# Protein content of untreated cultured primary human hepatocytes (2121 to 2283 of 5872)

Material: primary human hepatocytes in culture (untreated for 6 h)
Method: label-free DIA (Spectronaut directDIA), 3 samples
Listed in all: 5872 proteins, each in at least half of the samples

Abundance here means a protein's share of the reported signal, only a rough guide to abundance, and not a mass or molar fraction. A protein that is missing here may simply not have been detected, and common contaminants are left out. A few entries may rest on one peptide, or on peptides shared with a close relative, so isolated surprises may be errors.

| Gene | Name | Share (ppm) |
| --- | --- | --- |
| CBX3 | Chromobox protein homolog 3 | 29 |
| NUDT6 | Nucleoside diphosphate-linked moiety X motif 6 | 29 |
| SLTM | SAFB-like transcription modulator | 29 |
| CMC4 | Cx9C motif-containing protein 4 | 29 |
| RRAS | Ras-related protein R-Ras | 29 |
| NIF3L1 | NIF3-like protein 1 | 29 |
| RUSF1 | RUS family member 1 | 29 |
| DCTN1 | Dynactin subunit 1 | 29 |
| RTKN | Rhotekin | 29 |
| GPS1 | COP9 signalosome complex subunit 1 | 29 |
| SLC16A1 | Monocarboxylate transporter 1 | 29 |
| HMGN2 | Non-histone chromosomal protein HMG-17 | 29 |
| FUCA2 | Plasma alpha-L-fucosidase | 29 |
| LGMN | Legumain | 29 |
| DNAJC8 | DnaJ homolog subfamily C member 8 | 29 |
| SRP72 | Signal recognition particle subunit SRP72 | 29 |
| CFAP20 | Cilia- and flagella-associated protein 20 | 29 |
| PDCD4 | Programmed cell death protein 4 | 29 |
| ADSS2 | Adenylosuccinate synthetase isozyme 2 | 29 |
| POU3F3/POU3F2/POU3F4 | POU domain, class 3, transcription factor 3 | 29 |
| RAD50 | DNA repair protein RAD50 | 29 |
| KNG1 | Kininogen-1 | 29 |
| PCLO | Protein piccolo | 29 |
| DPP9 | Dipeptidyl peptidase 9 | 29 |
| DIAPH2 | Protein diaphanous homolog 2 | 29 |
| KTN1 | Kinectin | 29 |
| PPP2R5D | Serine/threonine-protein phosphatase 2A 56 kDa regulatory subunit delta isoform | 29 |
| ECPAS | Proteasome adapter and scaffold protein ECM29 | 29 |
| IGFBP2 | Insulin-like growth factor-binding protein 2 | 29 |
| CCDC25 | Coiled-coil domain-containing protein 25 | 29 |
| PCYT1A | Choline-phosphate cytidylyltransferase A | 28 |
| CPSF7 | Cleavage and polyadenylation specificity factor subunit 7 | 28 |
| HPN | Serine protease hepsin | 28 |
| IDH3B | Isocitrate dehydrogenase [NAD] subunit beta, mitochondrial | 28 |
| IK | Protein Red | 28 |
| MOCS3 | Adenylyltransferase and sulfurtransferase MOCS3 | 28 |
| ATP6V0C | V-type proton ATPase 16 kDa proteolipid subunit c | 28 |
| UBXN1 | UBX domain-containing protein 1 | 28 |
| RNASE2 | Non-secretory ribonuclease | 28 |
| ATP6V1E1 | V-type proton ATPase subunit E 1 | 28 |
| RBM25 | RNA-binding protein 25 | 28 |
| F12 | Coagulation factor XII | 28 |
| AP1S1 | AP-1 complex subunit sigma-1A | 28 |
| MGMT | Methylated-DNA--protein-cysteine methyltransferase | 28 |
| LSR | Lipolysis-stimulated lipoprotein receptor | 28 |
| CCN1 | CCN family member 1 | 28 |
| HEATR5B | HEAT repeat-containing protein 5B | 28 |
| ABCC2 | ATP-binding cassette sub-family C member 2 | 28 |
| RDH10 | Retinol dehydrogenase 10 | 28 |
| SUPV3L1 | ATP-dependent RNA helicase SUPV3L1, mitochondrial | 28 |
| CCDC22 | Coiled-coil domain-containing protein 22 | 28 |
| RAP1A | Ras-related protein Rap-1A | 28 |
| CRIP2 | Cysteine-rich protein 2 | 28 |
| TMEM160 | Transmembrane protein 160 | 28 |
| USP7 | Ubiquitin carboxyl-terminal hydrolase 7 | 28 |
| ADAM10 | Disintegrin and metalloproteinase domain-containing protein 10 | 28 |
| GGT1 | Glutathione hydrolase 1 proenzyme | 28 |
| COG5 | Conserved oligomeric Golgi complex subunit 5 | 28 |
| M6PR | Cation-dependent mannose-6-phosphate receptor | 28 |
| DNASE2 | Deoxyribonuclease-2-alpha | 28 |
| UBA6 | Ubiquitin-like modifier-activating enzyme 6 | 28 |
| COX5A | Cytochrome c oxidase subunit 5A, mitochondrial | 28 |
| SDR39U1 | Epimerase family protein SDR39U1 | 28 |
| RNASEH2B | Ribonuclease H2 subunit B | 28 |
| CYP1A1 | Cytochrome P450 1A1 | 28 |
| GMFB | Glia maturation factor beta | 28 |
| FCSK | L-fucose kinase | 28 |
| ACIN1 | Apoptotic chromatin condensation inducer in the nucleus | 28 |
| MRPS28 | Small ribosomal subunit protein bS1m | 27 |
| NUP153 | Nuclear pore complex protein Nup153 | 27 |
| DTYMK | Thymidylate kinase | 27 |
| TPD52L2 | Tumor protein D54 | 27 |
| NPLOC4 | Nuclear protein localization protein 4 homolog | 27 |
| LPA | Apolipoprotein(a) | 27 |
| PARP9 | Protein mono-ADP-ribosyltransferase PARP9 | 27 |
| MBNL1 | Muscleblind-like protein 1 | 27 |
| CD2AP | CD2-associated protein | 27 |
| SHTN1 | Shootin-1 | 27 |
| IPO4 | Importin-4 | 27 |
| KPNA6 | Importin subunit alpha-7 | 27 |
| MT-ND3 | NADH-ubiquinone oxidoreductase chain 3 | 27 |
| DHRS7B | Dehydrogenase/reductase SDR family member 7B | 27 |
| FAM185A | Protein FAM185A | 27 |
| ABLIM3 | Actin-binding LIM protein 3 | 27 |
| DRG2 | Developmentally-regulated GTP-binding protein 2 | 27 |
| DLG1 | Disks large homolog 1 | 27 |
| DYNC1I2 | Cytoplasmic dynein 1 intermediate chain 2 | 27 |
| COPS2 | COP9 signalosome complex subunit 2 | 27 |
| AIG1 | Androgen-induced gene 1 protein | 27 |
| NUBP2 | Cytosolic Fe-S cluster assembly factor NUBP2 | 27 |
| TIPRL | TIP41-like protein | 27 |
| PEX14 | Peroxisomal membrane protein PEX14 | 27 |
| MARCHF5 | E3 ubiquitin-protein ligase MARCHF5 | 27 |
| HIP1 | Huntingtin-interacting protein 1 | 27 |
| SIAE | Sialate O-acetylesterase | 27 |
| NUP93 | Nuclear pore complex protein Nup93 | 27 |
| MYBBP1A | Myb-binding protein 1A | 27 |
| MSRB2 | Methionine-R-sulfoxide reductase B2, mitochondrial | 27 |
| BCL2L13 | Bcl-2-like protein 13 | 27 |
| ARHGEF7 | Rho guanine nucleotide exchange factor 7 | 26 |
| MTREX | Exosome RNA helicase MTR4 | 26 |
| DHRS2 | Dehydrogenase/reductase SDR family member 2, mitochondrial | 26 |
| SLC38A3 | Sodium-coupled neutral amino acid transporter 3 | 26 |
| MEMO1 | Protein MEMO1 | 26 |
| CYP2C18 | Cytochrome P450 2C18 | 26 |
| NT5DC1 | 5'-nucleotidase domain-containing protein 1 | 26 |
| APOC1 | Apolipoprotein C-I | 26 |
| ARSB | Arylsulfatase B | 26 |
| EEA1 | Early endosome antigen 1 | 26 |
| PITHD1 | PITH domain-containing protein 1 | 26 |
| PEX11A | Peroxisomal membrane protein 11A | 26 |
| COPS3 | COP9 signalosome complex subunit 3 | 26 |
| MRPS34 | Small ribosomal subunit protein mS34 | 26 |
| TXLNA | Alpha-taxilin | 26 |
| GNAO1 | Guanine nucleotide-binding protein G(o) subunit alpha | 26 |
| PYCR3 | Pyrroline-5-carboxylate reductase 3 | 26 |
| HCFC1 | Host cell factor 1 | 26 |
| TIMM22 | Mitochondrial import inner membrane translocase subunit Tim22 | 26 |
| TOR1A | Torsin-1A | 26 |
| EMG1 | Ribosomal RNA small subunit methyltransferase NEP1 | 26 |
| MMGT1 | ER membrane protein complex subunit 5 | 26 |
| ENPEP | Glutamyl aminopeptidase | 26 |
| ASGR2 | Asialoglycoprotein receptor 2 | 26 |
| FAU | Ubiquitin-like FUBI-ribosomal protein eS30 fusion protein | 26 |
| SLC19A3 | Thiamine transporter 2 | 26 |
| EHD3 | EH domain-containing protein 3 | 26 |
| GOLGB1 | Golgin subfamily B member 1 | 26 |
| ST6GAL1 | Beta-galactoside alpha-2,6-sialyltransferase 1 | 26 |
| RAB32 | Ras-related protein Rab-32 | 26 |
| LUC7L | Putative RNA-binding protein Luc7-like 1 | 26 |
| RPA1 | Replication protein A 70 kDa DNA-binding subunit | 26 |
| VBP1 | Prefoldin subunit 3 | 26 |
| TNPO2 | Transportin-2 | 26 |
| NOP2 | 28S rRNA (cytosine(4447)-C(5))-methyltransferase | 26 |
| STXBP3 | Syntaxin-binding protein 3 | 26 |
| HCCS | Holocytochrome c-type synthase | 26 |
| MPP1 | 55 kDa erythrocyte membrane protein | 26 |
| NMRK1 | Nicotinamide riboside kinase 1 | 26 |
| QTRT1 | Queuine tRNA-ribosyltransferase catalytic subunit 1 | 26 |
| SUPT16H | FACT complex subunit SPT16 | 26 |
| CLINT1 | Clathrin interactor 1 | 26 |
| EHD1 | EH domain-containing protein 1 | 26 |
| L3HYPDH | Trans-3-hydroxy-L-proline dehydratase | 26 |
| CAD | Multifunctional protein CAD | 26 |
| CTNNBL1 | Beta-catenin-like protein 1 | 26 |
| ZC3H15 | Zinc finger CCCH domain-containing protein 15 | 26 |
| TMX2 | Thioredoxin-related transmembrane protein 2 | 26 |
| SEC16A | Protein transport protein Sec16A | 26 |
| ARMC1 | Armadillo repeat-containing protein 1 | 25 |
| LETMD1 | LETM1 domain-containing protein 1 | 25 |
| HMGB2 | High mobility group protein B2 | 25 |
| NEU1 | Sialidase-1 | 25 |
| IYD | Iodotyrosine deiodinase 1 | 25 |
| ABI1 | Abl interactor 1 | 25 |
| DYNC1LI2 | Cytoplasmic dynein 1 light intermediate chain 2 | 25 |
| COQ5 | 2-methoxy-6-polyprenyl-1,4-benzoquinol methylase, mitochondrial | 25 |
| CD14 | Monocyte differentiation antigen CD14 | 25 |
| GOLT1B | Vesicle transport protein GOT1B | 25 |
| AGA | N(4)-(beta-N-acetylglucosaminyl)-L-asparaginase | 25 |
| NME3 | Nucleoside diphosphate kinase 3 | 25 |
| NPTN | Neuroplastin | 25 |
| TLCD4 | TLC domain-containing protein 4 | 25 |
| TMOD3 | Tropomodulin-3 | 25 |